Title: Caenorhabditis elegans CELE_F25B4.7 – ADP/ATP translocase [P91270]

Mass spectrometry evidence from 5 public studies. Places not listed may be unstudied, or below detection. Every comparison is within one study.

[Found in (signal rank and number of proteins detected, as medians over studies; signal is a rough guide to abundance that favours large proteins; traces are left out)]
- whole animal; #3000 of 5500 (2 studies, 2500 to 3500)
- young adult; #3200 of 5400 (1 study)

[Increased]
- tif-1A RNAi vs control RNAi at adult day 12, in whole adult Caenorhabditis elegans worms fed E. coli HT115: 1.7x (n=5)

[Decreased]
- UV-B (60 mJ/cm2, 6 h) vs mock treatment, in whole L1 larvae of Caenorhabditis elegans lin-52(n771) mutants: 2x (n=5)
- adult day 12 vs adult day 2, both control RNAi, in whole adult Caenorhabditis elegans worms fed E. coli HT115: 1.7x (n=5)